**Mus musculus Grn (Progranulin) (entries 1 to 191 of 382)**

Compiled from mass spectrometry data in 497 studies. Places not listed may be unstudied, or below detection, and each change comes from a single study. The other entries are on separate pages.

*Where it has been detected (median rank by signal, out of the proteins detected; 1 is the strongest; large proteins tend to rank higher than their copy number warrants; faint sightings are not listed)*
- Hoxb8-derived macrophages  #56 of 4300 (1 study)
- gonadal white adipocytes  #82 of 7600 (1 study)
- seminal vesicle fluid  #34 of 530 (2 studies, 24 to 45)
- immortalized bone marrow-derived macrophages  #120 of 4400 (5 studies, 35 to 1200)
- GT1-7 cells  #120 of 3700 (1 study)
- macrophages  #150 of 5500 (2 studies, 13 to 300)
- urine  #56 of 580 (5 studies, 33 to 240)
- peritoneal mast cells  #200 of 4700 (1 study)
- mast cells  #240 of 6600 (1 study)
- Renca cells  #92 of 920 (1 study)
- bone marrow inflammatory monocytes  #260 of 6700 (1 study)
- microglia  #250 of 6200 (7 studies, 39 to 4000)
- peritoneal exudate cells  #230 of 4700 (1 study)
- bone marrow-derived macrophages (Mus musculus with Mycobacterium avium)  #160 of 2100 (1 study)
- splenic red pulp macrophages  #320 of 6400 (1 study)
- seminal vesicle  #97 of 560 (1 study)
- 3T3-L1 adipocytes  #230 of 3000 (1 study)
- pancreatic ductal adenocarcinoma xenograft (Homo sapiens with Mus musculus)  #260 of 2800 (1 study)
- preosteoclasts  #390 of 5600 (1 study)
- tear fluid  #190 of 1300 (2 studies, 190 to 200)
- bone marrow-derived macrophages  #370 of 4300 (12 studies, middle half 120 to 500)
- skin fibroblasts  #430 of 5400 (1 study)
- reprogrammed hepatocytes  #380 of 3800 (1 study)
- liver sinusoidal endothelial cells  #500 of 6500 (1 study)
- brain endothelial cells  #430 of 4900 (4 studies, 400 to 590)
- hepatoma cells  #580 of 8600 (1 study)
- cerebrospinal fluid  #280 of 1800 (5 studies, 170 to 320)
- synovial fluid  #290 of 2000 (1 study)
- middle cerebral artery  #220 of 1100 (1 study)
- hepatocytes  #430 of 3900 (5 studies, 330 to 2900)
- glomerulus  #620 of 7400 (2 studies, 560 to 680)
- pulmonary artery smooth muscle cells  #340 of 2200 (1 study)
- lung neutrophils  #460 of 3800 (1 study)
- blood serum  #200 of 680 (4 studies, 110 to 350)
- bone marrow  #390 of 2600 (4 studies, 260 to 3400)
- pericytes  #550 of 5000 (1 study)
- neural stem cells  #430 of 2700 (2 studies, 370 to 500)
- liver-recruited macrophages  #570 of 4600 (1 study)
- peritoneal macrophages  #700 of 6800 (1 study)
- pancreatic islets  #660 of 5900 (5 studies, 530 to 5000)
- MC3T3 cells  #190 of 480 (1 study)
- IMG microglial cells  #790 of 7700 (2 studies, 640 to 940)
- fibroblasts  #820 of 7900 (1 study)
- AML cells  #720 of 5600 (1 study)
- saliva  #510 of 2700 (1 study)
- E0771 cells  #770 of 6000 (1 study)
- intestinal epithelial cells  #850 of 7300 (1 study)
- ascites  #380 of 1500 (2 studies, 310 to 460)
- amniotic fluid  #230 of 530 (1 study)
- NCU10K cells  #620 of 3600 (1 study)
- small intestine  #880 of 6900 (1 study)
- bone marrow neutrophils  #650 of 3700 (2 studies, 620 to 680)
- cultured microglia  #900 of 7000 (1 study)
- podocytes  #950 of 7400 (1 study)
- sperm  #720 of 4200 (3 studies, 570 to 2900)
- kidney cortex  #460 of 1700 (1 study)
- lineage-negative bone marrow cells  #740 of 4000 (1 study)
- forepaw  #500 of 1800 (1 study)
- blood plasma  #340 of 800 (10 studies, middle half 230 to 430)
- brain interstitial fluid  #270 of 510 (1 study)
- RAW264.7 cells  #740 of 3800 (6 studies, 62 to 1000)
- small mesenteric artery  #390 of 1100 (1 study)
- J774A.1 cells  #940 of 5900 (1 study)
- cecum  #790 of 4200 (1 study)
- blood plasma (Mus musculus with Candida albicans)  #270 of 450 (1 study)
- KP-1 cells  #760 of 3600 (1 study)
- pancreatic cancer cells  #1100 of 7100 (1 study)
- intestine  #1100 of 7800 (2 studies, 930 to 1300)
- cochlea  #470 of 1300 (1 study)
- femur  #800 of 3700 (2 studies, 130 to 1500)
- lung fibroblasts  #1100 of 7100 (1 study)
- bone marrow monocytes  #860 of 4100 (1 study)
- glomeruli  #1400 of 9700 (1 study)
- embryonic fibroblasts  #1000 of 5500 (22 studies, middle half 640 to 1600)
- AML12 cells  #880 of 3900 (2 studies, 680 to 1100)
- osteoclasts  #830 of 3400 (1 study)
- bone marrow-derived dendritic cells  #820 of 2900 (2 studies, 580 to 1100)
- MutuDC cells  #1200 of 6400 (1 study)
- circle of Willis  #1000 of 4000 (1 study)
- NIH-3T3 cells  #1100 of 4900 (5 studies, 840 to 4700)
- C2C12 myotubes  #1100 of 4700 (2 studies, 920 to 1300)
- kidney  #1100 of 4600 (13 studies, middle half 930 to 1400)
- BV-2 cells  #1300 of 6000 (5 studies, 280 to 3200)
- cortico-hippocampal neurons  #1000 of 3800 (1 study)
- small cell lung cancer cells  #1300 of 5700 (1 study)
- left atrium  #1300 of 5500 (1 study)
- intestinal crypts  #1200 of 4100 (1 study)
- primary myoblasts  #1300 of 5000 (2 studies, 810 to 1800)
- liver  #1300 of 5200 (59 studies, middle half 650 to 2300)
- stomach  #1700 of 8000 (2 studies, 1400 to 1900)
- C2C12 cells  #1500 of 6100 (2 studies, 1100 to 1800)
- monocytic MDSCs  #820 of 1900 (1 study)
- blood basophils  #1200 of 3700 (1 study)
- right ventricle  #1300 of 5000 (2 studies, 1200 to 1500)
- cardiac outflow tract  #1500 of 6200 (1 study)
- right atrium  #1400 of 5500 (1 study)
- KPK cells  #1200 of 3700 (1 study)
- kidney glomerulus  #1900 of 8800 (1 study)
- pelvis  #1600 of 6100 (1 study)
- bronchoalveolar lavage fluid  #890 of 1900 (2 studies, 160 to 1600)
- colon epithelial cells  #1600 of 5800 (4 studies, 1500 to 2200)
- spleen  #1600 of 5700 (10 studies, middle half 870 to 2300)
- Hoxb8-FL cells  #1100 of 2600 (1 study)
- Ba/F3 cells  #1600 of 5300 (2 studies, 1200 to 2000)
- cecal contents (microbial community with Mus musculus)  #920 of 1800 (1 study)
- ear dermis  #960 of 2000 (1 study)
- ML-1 cells  #1800 of 7000 (1 study)
- kidney medullary cells  #1400 of 4200 (1 study)
- pluripotent stem cells  #1800 of 7000 (1 study)
- lung  #1800 of 6300 (11 studies, middle half 1500 to 2400)
- embryo  #1700 of 5700 (1 study)
- forearm bone  #1800 of 6400 (1 study)
- fetal liver HSPCs  #1300 of 3300 (1 study)
- heart  #1500 of 4400 (11 studies, middle half 1200 to 2000)
- preMegE bone marrow progenitors  #1500 of 4200 (1 study)
- skin  #1700 of 5400 (2 studies, 980 to 2400)
- left ventricle  #1600 of 4900 (3 studies, 1400 to 3500)
- RIL-175 cells  #1000 of 1900 (1 study)
- alveolar type 2 cells  #1400 of 3700 (1 study)
- diaphragm  #1900 of 6100 (1 study)
- heart left ventricle  #1200 of 2200 (4 studies, 770 to 1800)
- subcutaneous white adipose tissue  #2100 of 6900 (2 studies, 1400 to 2700)
- back skin dermis  #1100 of 1900 (1 study)
- B16 cells  #1900 of 5600 (1 study)
- MIN6 cells  #1900 of 5600 (2 studies, 350 to 3500)
- sublingual gland  #1600 of 3900 (1 study)
- quadriceps muscle  #1700 of 4200 (2 studies, 1600 to 1700)
- cerebral cortex  #2000 of 5800 (6 studies, 1400 to 3500)
- hippocampus  #1800 of 4500 (17 studies, middle half 1400 to 3300)
- iKras PDAC cells  #1900 of 5100 (1 study)
- renal proximal tubule cells  #1200 of 2000 (1 study)
- sciatic nerve  #2100 of 5800 (2 studies, 1500 to 2700)
- striatum  #1800 of 4500 (3 studies, 830 to 1900)
- jejunum  #2300 of 6700 (2 studies, 2100 to 2500)
- lung tumor  #2000 of 5000 (2 studies, 1200 to 2800)
- bone marrow-derived dendritic cells (Mus musculus with Murine coronavirus)  #1400 of 2600 (1 study)
- T cells  #2400 of 7400 (1 study)
- neural progenitor cells  #1400 of 2400 (1 study)
- embryonic stem cells  #2000 of 4900 (13 studies, middle half 1400 to 2900)
- hippocampal neurons  #2700 of 8000 (1 study)
- pancreas  #2700 of 7900 (1 study)
- colon epithelium (Mus musculus with Citrobacter rodentium)  #2400 of 6300 (1 study)
- blood progenitor cells  #2800 of 8300 (1 study)
- colon  #1800 of 3500 (6 studies, 890 to 5000)
- ventral tegmental area  #1800 of 3200 (1 study)
- thymus  #1900 of 3500 (1 study)
- BMA3.1A7 cells  #2400 of 5500 (1 study)
- skeletal muscle  #2100 of 4200 (6 studies, 1800 to 4600)
- epididymal white adipose tissue  #2200 of 4800 (5 studies, 110 to 3500)
- primary hepatocytes  #2300 of 4900 (2 studies, 1500 to 3100)
- LLC cells  #2400 of 5500 (1 study)
- visceral adipose tissue  #2600 of 6300 (2 studies, 2100 to 3100)
- embryonic cerebral cortex  #2400 of 5300 (1 study)
- calvarial osteoblasts  #2300 of 4800 (1 study)
- bEnd.3 cells  #2400 of 5300 (2 studies, 950 to 3900)
- RAW264.7 cells (Mus musculus with Streptococcus suis)  #1800 of 2800 (1 study)
- muscle stem cells  #2500 of 5900 (2 studies, 360 to 4700)
- embryo head  #2900 of 7400 (1 study)
- brain  #2500 of 5600 (11 studies, middle half 1900 to 2700)
- dorsal root ganglion  #3000 of 7900 (3 studies, 1100 to 3300)
- posterior presomitic mesoderm  #2900 of 7400 (1 study)
- subcutaneous adipose tissue  #2700 of 6200 (2 studies, 1500 to 3900)
- pancreatic epithelial cells  #2500 of 5400 (1 study)
- corpus callosum  #2300 of 4500 (1 study)
- ovary  #2900 of 6900 (2 studies, 2100 to 3800)
- Pfa1 embryonic fibroblasts  #1900 of 2800 (1 study)
- round spermatids  #2600 of 5200 (1 study)
- cortical neurons  #3000 of 6900 (3 studies, 1400 to 5800)
- prefrontal cortex  #2700 of 5600 (2 studies, 2400 to 3000)
- intestinal organoids  #2400 of 4400 (2 studies, 1300 to 3500)
- submandibular gland  #2300 of 3900 (1 study)
- calvaria  #2600 of 4600 (1 study)
- N9 microglia  #3100 of 6300 (1 study)
- mIMCD-3 cells  #2800 of 5100 (2 studies)
- preCFU-E bone marrow progenitors  #2600 of 4400 (1 study)
- somites  #3400 of 7500 (1 study)
- Paneth cells  #2700 of 4600 (1 study)
- CGR8 cells  #3100 of 6000 (1 study)
- Paneth cells (Mus musculus with Salmonella enterica)  #2800 of 4600 (1 study)
- MEF cells  #3000 of 5100 (1 study)
- immortalized macrophages  #2900 of 4900 (1 study)
- CD4+ T cells  #3300 of 6000 (2 studies, 1900 to 4700)
- blood myeloid cells  #3400 of 6000 (1 study)
- leukemia stem cells  #3400 of 6100 (2 studies, 1100 to 5700)
- hypothalamus  #3400 of 6000 (5 studies, 1600 to 4600)
- testis  #4000 of 8400 (5 studies, 360 to 5900)
- brown adipose tissue  #3500 of 6100 (2 studies, 2900 to 4000)
- spermatogonia  #3800 of 7300 (1 study)
- Neuro-2a cells  #3800 of 6900 (3 studies, 820 to 4200)
- CD8+ T cells  #3900 of 7400 (4 studies, 320 to 4800)
- gastric epithelial cells  #3000 of 4400 (1 study)